## Serine palmitoyltransferase 1 (LCB1), Saccharomyces cerevisiae

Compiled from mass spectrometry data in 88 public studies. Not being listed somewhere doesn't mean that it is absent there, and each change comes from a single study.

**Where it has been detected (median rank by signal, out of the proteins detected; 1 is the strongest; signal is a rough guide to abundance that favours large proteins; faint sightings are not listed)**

* cultured cells: #1000 of 3300 (68 studies, middle half 840 to 1500)
* meiotic cells: #1100 of 2600 (1 study)
* colonies: #1200 of 2500 (1 study)

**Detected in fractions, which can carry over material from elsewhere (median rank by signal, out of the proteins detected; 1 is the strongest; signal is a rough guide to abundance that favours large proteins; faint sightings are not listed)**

* cultured cells, ER membranes, Rtn1 immunoisolation: #29 of 1600 (1 study)
* cultured cells, ER membranes, Elo3 immunoisolation: #62 of 2100 (1 study)
* cultured cells, vacuolar membrane: #100 of 2600 (1 study)
* cultured cells, 6,000 g pellet: #190 of 4000 (1 study)
* cultured cells, 3,000 g pellet: #250 of 3900 (1 study)
* cultured cells, carbonate-washed membranes: #220 of 2900 (1 study)
* cultured cells, 12,000 g pellet: #260 of 3600 (1 study)
* cultured cells, 1,000 g pellet: #280 of 3900 (1 study)
* cultured cells, ribosomes: #240 of 1900 (1 study)
* cultured cells, vacuoles: #310 of 1600 (4 studies, 250 to 530)
* cultured cells, insoluble fraction: #430 of 3000 (2 studies, 410 to 460)
* cultured cells, mitochondria: #500 of 2900 (4 studies, 240 to 890)
* cultured cells, 24,000 g pellet: #610 of 3400 (1 study)
* cultured cells, nucleus: #640 of 3400 (2 studies, 490 to 800)
* cultured cells, crude membranes: #700 of 3500 (1 study)

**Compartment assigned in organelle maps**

* endoplasmic reticulum: yeast cells

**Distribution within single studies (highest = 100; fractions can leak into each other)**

* fractions of cultured cells: ER membranes, Rtn1 immunoisolation 100, carbonate-washed membranes 13, crude membranes 5, whole 2
* fractions of cultured cells: 6,000 g pellet 100, 3,000 g pellet 99, 1,000 g pellet 77, 12,000 g pellet 51, down to 78,000 g pellet 1

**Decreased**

* Saccharomyces cerevisiae cells; 42 °C for 60 min vs 25 °C, Hsf1-depleted Msn2/4-deleted cells: 2.4x (n=3)
* clarified lysate of Saccharomyces cerevisiae BY4742 cells from log-phase culture; desiccated and rehydrated soluble fraction vs total lysate: 7.1x (n=3)

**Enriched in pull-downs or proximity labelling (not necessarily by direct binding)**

* cobalt-affinity pull-downs from UV-irradiated Saccharomyces cerevisiae W303 cells; His-Hsc82 pull-down vs untagged strain pull-down: 2.6x (n=3)
* GFP-trap pull-downs from Saccharomyces cerevisiae W303 cells; Mcm4-GFP pull-down vs untagged control, both with MMS: 3x (n=3)
* anti-ALFA pull-downs from Saccharomyces cerevisiae cells; ALFA-tagged Lcb1 pull-down vs untagged control pull-down: 700x (n=3)
* anti-ALFA pull-downs from Saccharomyces cerevisiae cells; ALFA-tagged Lcb1 lacking transmembrane helix 1 pull-down vs untagged control pull-down: 350x (n=3)
* streptavidin pull-downs of biotinylated proteins from isolated mitochondria of Saccharomyces cerevisiae; intermembrane space APEX vs no APEX, wild type: quantified only in WT IMS-APEX (n=4)

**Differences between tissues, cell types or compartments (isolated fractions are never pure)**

* Saccharomyces cerevisiae cells expressing Elo3 bait grown in SCD complete medium; Elo3-isolated ER membranes vs whole cell lysate: 28x higher (n=3)
* Saccharomyces cerevisiae cells expressing Rtn1 bait grown in SCD complete medium; Rtn1-isolated ER membranes vs whole cell lysate: 24x higher (n=3)